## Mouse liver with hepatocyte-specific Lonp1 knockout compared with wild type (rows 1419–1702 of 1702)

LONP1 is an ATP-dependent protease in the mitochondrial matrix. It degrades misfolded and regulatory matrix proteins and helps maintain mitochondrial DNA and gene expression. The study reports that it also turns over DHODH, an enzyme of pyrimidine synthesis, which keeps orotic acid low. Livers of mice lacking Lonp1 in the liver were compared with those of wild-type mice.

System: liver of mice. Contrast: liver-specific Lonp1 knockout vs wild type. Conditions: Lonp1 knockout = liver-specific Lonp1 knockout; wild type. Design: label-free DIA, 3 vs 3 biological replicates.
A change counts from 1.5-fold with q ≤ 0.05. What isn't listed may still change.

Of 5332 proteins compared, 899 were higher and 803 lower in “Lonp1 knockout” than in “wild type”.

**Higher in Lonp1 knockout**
gene,name,fold_change,consistent_replicates
Anpep,Aminopeptidase N,1.7-fold,3/3
Samm50,Sorting and assembly machinery component 50 homolog,1.7-fold,3/3
Acp2,Lysosomal acid phosphatase,1.7-fold,3/3
Slc25a3,Solute carrier family 25 member 3,1.7-fold,3/3
Vps37b,Vacuolar protein sorting-associated protein 37B,1.7-fold,3/3
Spag7,Sperm-associated antigen 7,1.7-fold,3/3
Atp6v1f,V-type proton ATPase subunit F,1.7-fold,3/3
Pdk2,"[Pyruvate dehydrogenase (acetyl-transferring)] kinase isozyme 2, mitochondrial",1.7-fold,3/3
Abhd6,Monoacylglycerol lipase ABHD6,1.7-fold,3/3
Fbl,rRNA 2'-O-methyltransferase fibrillarin,1.7-fold,3/3
Rps6ka3,Ribosomal protein S6 kinase alpha-3,1.7-fold,3/3
Pnpo,Pyridoxine-5'-phosphate oxidase,1.7-fold,3/3
Xpo4,Exportin-4,1.7-fold,3/3
Pigo,"GPI ethanolamine phosphate transferase 3, catalytic subunit",1.7-fold,3/3
Aifm1,"Apoptosis-inducing factor 1, mitochondrial",1.7-fold,3/3
Carmil1,F-actin-uncapping protein LRRC16A,1.7-fold,3/3
Sae1,SUMO-activating enzyme subunit 1,1.7-fold,3/3
Mrpl12,Large ribosomal subunit protein bL12m,1.7-fold,3/3
Mcm2,DNA replication licensing factor MCM2,1.7-fold,3/3
Vars2,"Valine--tRNA ligase, mitochondrial",1.7-fold,3/3
Lamtor2,Ragulator complex protein LAMTOR2,1.7-fold,3/3
Afg1l,AFG1-like ATPase,1.7-fold,3/3
Rad50,DNA repair protein RAD50,1.7-fold,3/3
Tbc1d15,TBC1 domain family member 15,1.7-fold,3/3
Snu13,NHP2-like protein 1,1.7-fold,3/3
Agps,"Alkyldihydroxyacetonephosphate synthase, peroxisomal",1.7-fold,3/3
Fis1,Mitochondrial fission 1 protein,1.7-fold,3/3
Nubpl,Iron-sulfur cluster transfer protein NUBPL,1.7-fold,3/3
Arhgdia,Rho GDP-dissociation inhibitor 1,1.7-fold,3/3
Myadm,Myeloid-associated differentiation marker,1.7-fold,3/3
Ptpn23,Tyrosine-protein phosphatase non-receptor type 23,1.7-fold,3/3
Echdc2,"Enoyl-CoA hydratase domain-containing protein 2, mitochondrial",1.7-fold,3/3
Cdh1,Cadherin-1,1.7-fold,3/3
Rsl1d1,Ribosomal L1 domain-containing protein 1,1.7-fold,3/3
Prepl,Prolyl endopeptidase-like,1.7-fold,3/3
Ddx31,ATP-dependent DNA helicase DDX31,1.7-fold,3/3
Tmem126a,Transmembrane protein 126A,1.7-fold,3/3
Hsdl1,Inactive hydroxysteroid dehydrogenase-like protein 1,1.7-fold,3/3
Fabp4,"Fatty acid-binding protein, adipocyte",1.7-fold,3/3
Cyp39a1,24-hydroxycholesterol 7-alpha-hydroxylase,1.7-fold,3/3
Shmt2,"Serine hydroxymethyltransferase, mitochondrial",1.7-fold,3/3
Mrps2,Small ribosomal subunit protein uS2m,1.7-fold,3/3
Serhl,Serine hydrolase-like protein,1.7-fold,3/3
Hspd1,"60 kDa heat shock protein, mitochondrial",1.7-fold,3/3
Gns,N-acetylglucosamine-6-sulfatase,1.7-fold,3/3
Taco1,Translational activator of cytochrome c oxidase 1,1.7-fold,3/3
Hspa2,Heat shock-related 70 kDa protein 2,1.7-fold,3/3
Fastkd5,"FAST kinase domain-containing protein 5, mitochondrial",1.7-fold,3/3
Ndufa6,NADH dehydrogenase [ubiquinone] 1 alpha subcomplex subunit 6,1.7-fold,3/3
Smarcc1,SWI/SNF complex subunit SMARCC1,1.6-fold,3/3
Exosc10,Exosome complex component 10,1.6-fold,3/3
Nme2,Nucleoside diphosphate kinase B,1.6-fold,3/3
Nolc1,Nucleolar and coiled-body phosphoprotein 1,1.6-fold,3/3
Adck5,Uncharacterized aarF domain-containing protein kinase 5,1.6-fold,3/3
Acad9,"Complex I assembly factor ACAD9, mitochondrial",1.6-fold,3/3
Lig3,DNA ligase 3,1.6-fold,3/3
Thbs1,Thrombospondin-1,1.6-fold,3/3
Rras2,Ras-related protein R-Ras2,1.6-fold,3/3
Acot13,Acyl-coenzyme A thioesterase 13,1.6-fold,3/3
Spout1,28S rRNA (uridine-N(3))-methyltransferase,1.6-fold,3/3
Timm9,Mitochondrial import inner membrane translocase subunit Tim9,1.6-fold,3/3
Letm1,Mitochondrial proton/calcium exchanger protein,1.6-fold,3/3
Mtch2,Mitochondrial carrier homolog 2,1.6-fold,3/3
Cenpt,Centromere protein T,1.6-fold,3/3
Rcc1,Regulator of chromosome condensation,1.6-fold,3/3
Gsk3b,Glycogen synthase kinase-3 beta,1.6-fold,3/3
Fbln1,Fibulin-1,1.6-fold,3/3
Gtf2f1,General transcription factor IIF subunit 1,1.6-fold,3/3
Sirt4,"NAD-dependent protein lipoamidase sirtuin-4, mitochondrial",1.6-fold,3/3
Nt5c2,Cytosolic purine 5'-nucleotidase,1.6-fold,3/3
Calcoco1,Calcium-binding and coiled-coil domain-containing protein 1,1.6-fold,3/3
Myo19,Unconventional myosin-XIX,1.6-fold,3/3
Acad10,Acyl-CoA dehydrogenase family member 10,1.6-fold,3/3
Pes1,Pescadillo homolog,1.6-fold,3/3
Oxct1,"Succinyl-CoA:3-ketoacid coenzyme A transferase 1, mitochondrial",1.6-fold,3/3
Phb1,Prohibitin 1,1.6-fold,3/3
Yars2,"Tyrosine--tRNA ligase, mitochondrial",1.6-fold,3/3
Bcap29,B-cell receptor-associated protein 29,1.6-fold,3/3
Mrpl1,Large ribosomal subunit protein uL1m,1.6-fold,3/3
Ndufs4,"NADH dehydrogenase [ubiquinone] iron-sulfur protein 4, mitochondrial",1.6-fold,3/3
Lyrm4,LYR motif-containing protein 4,1.6-fold,3/3
Nup50,Nuclear pore complex protein Nup50,1.6-fold,3/3
Dlst,"Dihydrolipoyllysine-residue succinyltransferase component of 2-oxoglutarate dehydrogenase complex, mitochondrial",1.6-fold,3/3
Larp7,La-related protein 7,1.6-fold,3/3
Rhpn2,Rhophilin-2,1.6-fold,3/3
Fhl2,Four and a half LIM domains protein 2,1.6-fold,3/3
Fastkd2,"FAST kinase domain-containing protein 2, mitochondrial",1.6-fold,3/3
RtcA,RNA 3'-terminal phosphate cyclase,1.6-fold,3/3
Nat10,RNA cytidine acetyltransferase,1.6-fold,3/3
Eif4g3,Eukaryotic translation initiation factor 4 gamma 3,1.6-fold,3/3
Yme1l1,ATP-dependent zinc metalloprotease YME1L1,1.6-fold,3/3
Sdhb,"Succinate dehydrogenase [ubiquinone] iron-sulfur subunit, mitochondrial",1.6-fold,3/3
Kctd12,BTB/POZ domain-containing protein KCTD12,1.6-fold,3/3
Sars2,"Serine--tRNA ligase, mitochondrial",1.6-fold,3/3
Ptgfrn,Prostaglandin F2 receptor negative regulator,1.6-fold,3/3
Exosc2,Exosome complex component RRP4,1.6-fold,3/3
Ubqln2,Ubiquilin-2,1.6-fold,3/3
Mrpl37,Large ribosomal subunit protein mL37,1.6-fold,3/3
Tmem97,Sigma intracellular receptor 2,1.6-fold,3/3
Ppan,Suppressor of SWI4 1 homolog,1.6-fold,3/3
Tpm1,Tropomyosin alpha-1 chain,1.6-fold,3/3
Ndufs3,"NADH dehydrogenase [ubiquinone] iron-sulfur protein 3, mitochondrial",1.6-fold,3/3
Slc35f6,Solute carrier family 35 member F6,1.6-fold,3/3
Snrpa1,U2 small nuclear ribonucleoprotein A',1.6-fold,3/3
Phb2,Prohibitin-2,1.6-fold,3/3
Lzic,Protein LZIC,1.6-fold,3/3
Akt1s1,Proline-rich AKT1 substrate 1,1.6-fold,3/3
Galns,N-acetylgalactosamine-6-sulfatase,1.6-fold,3/3
Rpp40,Ribonuclease P protein subunit p40,1.6-fold,3/3
Tbcd,Tubulin-specific chaperone D,1.6-fold,3/3
Osbpl2,Oxysterol-binding protein-related protein 2,1.6-fold,3/3
Psmb10,Proteasome subunit beta type-10,1.6-fold,3/3
Slc25a5,ADP/ATP translocase 2,1.6-fold,3/3
Nudcd2,NudC domain-containing protein 2,1.6-fold,3/3
Hspe1,"10 kDa heat shock protein, mitochondrial",1.6-fold,3/3
Septin11,Septin-11,1.6-fold,3/3
Xrcc6,X-ray repair cross-complementing protein 6,1.6-fold,3/3
Asah1,Acid ceramidase,1.6-fold,3/3
Eps8l2,Epidermal growth factor receptor kinase substrate 8-like protein 2,1.6-fold,3/3
Fdxr,"NADPH:adrenodoxin oxidoreductase, mitochondrial",1.6-fold,3/3
Parp3,Protein mono-ADP-ribosyltransferase PARP3,1.6-fold,3/3
Thy1,Thy-1 membrane glycoprotein,1.6-fold,3/3
Stub1,E3 ubiquitin-protein ligase CHIP,1.6-fold,3/3
Vps39,Vam6/Vps39-like protein,1.6-fold,3/3
Exosc6,Exosome complex component MTR3,1.6-fold,3/3
Adipoq,Adiponectin,1.6-fold,3/3
Apool,MICOS complex subunit Mic27,1.6-fold,3/3
Vmp1,Vacuole membrane protein 1,1.6-fold,3/3
Capg,Macrophage-capping protein,1.6-fold,3/3
Mrps9,Small ribosomal subunit protein uS9m,1.6-fold,3/3
Dst,Dystonin,1.6-fold,3/3
Sdha,"Succinate dehydrogenase [ubiquinone] flavoprotein subunit, mitochondrial",1.6-fold,3/3
Ralb,Ras-related protein Ral-B,1.6-fold,3/3
Anxa4,Annexin A4,1.6-fold,3/3
Ctsa,Lysosomal protective protein,1.6-fold,3/3
Exosc7,Exosome complex exonuclease RRP42,1.6-fold,3/3
Dlat,"Dihydrolipoyllysine-residue acetyltransferase component of pyruvate dehydrogenase complex, mitochondrial",1.6-fold,3/3
Gnpda1,Glucosamine-6-phosphate deaminase 1,1.6-fold,3/3
Anp32b,Acidic leucine-rich nuclear phosphoprotein 32 family member B,1.5-fold,3/3
Hmox2,Heme oxygenase 2,1.5-fold,3/3
Impact,Protein IMPACT,1.5-fold,3/3
Uba2,SUMO-activating enzyme subunit 2,1.5-fold,3/3
Cd36,Platelet glycoprotein 4,1.5-fold,3/3
Ppil3,Peptidyl-prolyl cis-trans isomerase-like 3,1.5-fold,3/3
Ccdc51,Mitochondrial potassium channel,1.5-fold,3/3
Iqgap1,Ras GTPase-activating-like protein IQGAP1,1.5-fold,3/3
Tgfb1i1,Transforming growth factor beta-1-induced transcript 1 protein,1.5-fold,3/3
Stam2,Signal transducing adapter molecule 2,1.5-fold,3/3
Vps18,Vacuolar protein sorting-associated protein 18 homolog,1.5-fold,3/3
Slirp,"SRA stem-loop-interacting RNA-binding protein, mitochondrial",1.5-fold,3/3
Dhx30,ATP-dependent RNA helicase DHX30,1.5-fold,3/3
Gemin5,Gem-associated protein 5,1.5-fold,3/3
Casp6,Caspase-6,1.5-fold,3/3
Oxnad1,Oxidoreductase NAD-binding domain-containing protein 1,1.5-fold,3/3
Fus,RNA-binding protein FUS,1.5-fold,3/3
Chmp6,Charged multivesicular body protein 6,1.5-fold,3/3
Rragc,Ras-related GTP-binding protein C,1.5-fold,3/3
Pcm1,Pericentriolar material 1 protein,1.5-fold,3/3
Supt16h,FACT complex subunit SPT16,1.5-fold,3/3
Pi4k2a,Phosphatidylinositol 4-kinase type 2-alpha,1.5-fold,3/3
Ube4b,Ubiquitin conjugation factor E4 B,1.5-fold,3/3
Crbn,Protein cereblon,1.5-fold,3/3
Nid1,Nidogen-1,1.5-fold,3/3
Atxn10,Ataxin-10,1.5-fold,3/3
Dnajc19,Mitochondrial import inner membrane translocase subunit TIM14,1.5-fold,3/3
Atp6v0a2,V-type proton ATPase 116 kDa subunit a 2,1.5-fold,3/3
Ubr5,E3 ubiquitin-protein ligase UBR5,1.5-fold,3/3
Atp5f1d,"ATP synthase F(1) complex subunit delta, mitochondrial",1.5-fold,3/3
Pygb,"Glycogen phosphorylase, brain form",1.5-fold,3/3
Hsd17b7,3-keto-steroid reductase/17-beta-hydroxysteroid dehydrogenase 7,1.5-fold,3/3
Mrpl39,Large ribosomal subunit protein mL39,1.5-fold,3/3
Rars2,"Probable arginine--tRNA ligase, mitochondrial",1.5-fold,3/3
Mterf1b,"Transcription termination factor 1b, mitochondrial",1.5-fold,3/3
Xrcc5,X-ray repair cross-complementing protein 5,1.5-fold,3/3
Rock2,Rho-associated protein kinase 2,1.5-fold,3/3
Naa25,"N-alpha-acetyltransferase 25, NatB auxiliary subunit",1.5-fold,3/3

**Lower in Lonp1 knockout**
gene,description,fold_change,consistent_replicates
Parp9,Protein mono-ADP-ribosyltransferase PARP9,1.6-fold,3/3
Rigi,Antiviral innate immune response receptor RIG-I,1.6-fold,3/3
Prkaa2,5'-AMP-activated protein kinase catalytic subunit alpha-2,1.6-fold,3/3
Igfbp4,Insulin-like growth factor-binding protein 4,1.6-fold,3/3
Pex1,Peroxisomal ATPase PEX1,1.6-fold,3/3
Hacd2,Very-long-chain (3R)-3-hydroxyacyl-CoA dehydratase 2,1.6-fold,3/3
Sds,L-serine dehydratase/L-threonine deaminase,1.6-fold,3/3
Acsl1,Long-chain-fatty-acid--CoA ligase 1,1.6-fold,3/3
Zftraf1,Zinc finger TRAF-type-containing protein 1,1.6-fold,3/3
Plxnb1,Plexin-B1,1.6-fold,3/3
Mylk,"Myosin light chain kinase, smooth muscle",1.6-fold,3/3
Tmem126b,"Complex I assembly factor TMEM126B, mitochondrial",1.6-fold,3/3
Rnpep,Aminopeptidase B,1.6-fold,3/3
C4bpa,C4b-binding protein,1.6-fold,3/3
S100a16,Protein S100-A16,1.6-fold,3/3
Pex11a,Peroxisomal membrane protein 11A,1.6-fold,3/3
Aldh7a1,Alpha-aminoadipic semialdehyde dehydrogenase,1.6-fold,3/3
Gstt3,Glutathione S-transferase theta-3,1.6-fold,3/3
Aplp2,Amyloid beta precursor like protein 2,1.6-fold,3/3
Ddrgk1,DDRGK domain-containing protein 1,1.6-fold,3/3
Cpne3,Copine-3,1.6-fold,3/3
Gkap1,G kinase-anchoring protein 1,1.6-fold,3/3
Abcg5,ATP-binding cassette sub-family G member 5,1.6-fold,3/3
Dpy19l1,Protein C-mannosyl-transferase DPY19L1,1.6-fold,3/3
Mia2,Melanoma inhibitory activity protein 2,1.6-fold,3/3
Pcmtd1,Protein-L-isoaspartate O-methyltransferase domain-containing protein 1,1.6-fold,3/3
Gda,Guanine deaminase,1.6-fold,3/3
Hectd3,E3 ubiquitin-protein ligase HECTD3,1.6-fold,3/3
Chordc1,Cysteine and histidine-rich domain-containing protein 1,1.6-fold,3/3
Slc33a1,Acetyl-coenzyme A transporter 1,1.6-fold,3/3
Nos1ap,Carboxyl-terminal PDZ ligand of neuronal nitric oxide synthase protein,1.6-fold,3/3
Pnp,Purine nucleoside phosphorylase,1.6-fold,3/3
Stat2,Signal transducer and activator of transcription 2,1.6-fold,3/3
Glul,Glutamine synthetase,1.6-fold,3/3
Gjb2,Gap junction beta-2 protein,1.6-fold,3/3
Impa2,Inositol monophosphatase 2,1.6-fold,3/3
Pmvk,Phosphomevalonate kinase,1.6-fold,3/3
Rnf213,E3 ubiquitin-protein ligase RNF213,1.6-fold,3/3
Snd1,Staphylococcal nuclease domain-containing protein 1,1.6-fold,3/3
Nqo2,Ribosyldihydronicotinamide dehydrogenase [quinone],1.6-fold,3/3
H2-Q10,"H-2 class I histocompatibility antigen, Q10 alpha chain",1.6-fold,3/3
Dnaja1,DnaJ homolog subfamily A member 1,1.6-fold,3/3
Rxra,Retinoic acid receptor RXR-alpha,1.6-fold,3/3
Ahsa2,Activator of 90 kDa heat shock protein ATPase homolog 2,1.6-fold,3/3
Stk38,Serine/threonine-protein kinase 38,1.6-fold,3/3
Rab43,Ras-related protein Rab-43,1.6-fold,3/3
Ppm1a,Protein phosphatase 1A,1.6-fold,3/3
Ttr,Transthyretin,1.6-fold,3/3
Prkcsh,Glucosidase 2 subunit beta,1.6-fold,3/3
Hsd17b12,Very-long-chain 3-oxoacyl-CoA reductase,1.6-fold,3/3
Itih4,"Inter alpha-trypsin inhibitor, heavy chain 4",1.5-fold,3/3
Fbxo21,F-box only protein 21,1.5-fold,3/3
Hagh,"Hydroxyacylglutathione hydrolase, mitochondrial",1.5-fold,3/3
Alb,Albumin,1.5-fold,3/3
Preb,Guanine nucleotide-exchange factor SEC12,1.5-fold,3/3
Ifih1,Interferon-induced helicase C domain-containing protein 1,1.5-fold,3/3
Cdc123,Translation initiation factor eIF2 assembly protein,1.5-fold,3/3
Stard10,START domain-containing protein 10,1.5-fold,3/3
Ece1,Endothelin-converting enzyme 1,1.5-fold,3/3
Sar1a,Small COPII coat GTPase SAR1A,1.5-fold,3/3
Itprid2,Protein ITPRID2,1.5-fold,3/3
Uggt1,UDP-glucose:glycoprotein glucosyltransferase 1,1.5-fold,3/3
Ppcdc,Phosphopantothenoylcysteine decarboxylase,1.5-fold,3/3
Psma3,Proteasome subunit alpha type-3,1.5-fold,3/3
Lrp1,Prolow-density lipoprotein receptor-related protein 1,1.5-fold,3/3
Mdh1,"Malate dehydrogenase, cytoplasmic",1.5-fold,3/3
Hacd3,Very-long-chain (3R)-3-hydroxyacyl-CoA dehydratase 3,1.5-fold,3/3
Ndst1,Bifunctional heparan sulfate N-deacetylase/N-sulfotransferase 1,1.5-fold,3/3
Bgn,Biglycan,1.5-fold,3/3
Slc6a13,Sodium- and chloride-dependent GABA transporter 2,1.5-fold,3/3
Stap2,Signal-transducing adaptor protein 2,1.5-fold,3/3
Nudt12,NAD-capped RNA hydrolase NUDT12,1.5-fold,3/3
Grb7,Growth factor receptor-bound protein 7,1.5-fold,3/3
Dnajb1,DnaJ homolog subfamily B member 1,1.5-fold,3/3
Colgalt1,Procollagen galactosyltransferase 1,1.5-fold,3/3
Gclc,Glutamate--cysteine ligase catalytic subunit,1.5-fold,3/3
Vps4a,Vacuolar protein sorting-associated protein 4A,1.5-fold,3/3
Dcn,Decorin,1.5-fold,3/3
Hbb-y,Hemoglobin subunit epsilon-Y2,1.5-fold,3/3
Kansl3,KAT8 regulatory NSL complex subunit 3,1.5-fold,3/3
C2cd2,C2 domain-containing protein 2,1.5-fold,3/3
Ssr4,Translocon-associated protein subunit delta,1.5-fold,3/3
Dcaf11,DDB1- and CUL4-associated factor 11,1.5-fold,3/3
Eif1,Eukaryotic translation initiation factor 1,1.5-fold,3/3
Brap,BRCA1-associated protein,1.5-fold,3/3
Tmed10,Transmembrane emp24 domain-containing protein 10,1.5-fold,3/3
Soat2,Sterol O-acyltransferase 2,1.5-fold,3/3
Paxbp1,PAX3- and PAX7-binding protein 1,1.5-fold,3/3
Lrrc8d,Volume-regulated anion channel subunit LRRC8D,1.5-fold,3/3
Cars2,"Probable cysteine--tRNA ligase, mitochondrial",1.5-fold,3/3
Stim1,Stromal interaction molecule 1,1.5-fold,3/3
Prkdc,DNA-dependent protein kinase catalytic subunit,1.5-fold,3/3
Tcf25,Ribosome quality control complex subunit TCF25,1.5-fold,3/3
Pon3,Serum paraoxonase/lactonase 3,1.5-fold,3/3
Ppp2r5e,Serine/threonine-protein phosphatase 2A 56 kDa regulatory subunit epsilon isoform,1.5-fold,3/3
Mdp1,Magnesium-dependent phosphatase 1,1.5-fold,3/3
Ddc,Aromatic-L-amino-acid decarboxylase,1.5-fold,3/3
Atp5me,"ATP synthase F(0) complex subunit e, mitochondrial",1.5-fold,3/3
Rpn1,Dolichyl-diphosphooligosaccharide--protein glycosyltransferase subunit 1,1.5-fold,3/3
Fbxl17,F-box/LRR-repeat protein 17,1.5-fold,3/3
Ptprk,Receptor-type tyrosine-protein phosphatase kappa,1.5-fold,3/3
Vps26b,Vacuolar protein sorting-associated protein 26B,1.5-fold,3/3
Zc3hav1,Zinc finger CCCH-type antiviral protein 1,1.5-fold,3/3
Kif1c,Kinesin-like protein KIF1C,1.5-fold,3/3
Lyn,Tyrosine-protein kinase Lyn,1.5-fold,3/3
Glb1,Beta-galactosidase,1.5-fold,3/3
Lman2l,VIP36-like protein,1.5-fold,3/3
Agmo,Alkylglycerol monooxygenase,1.5-fold,3/3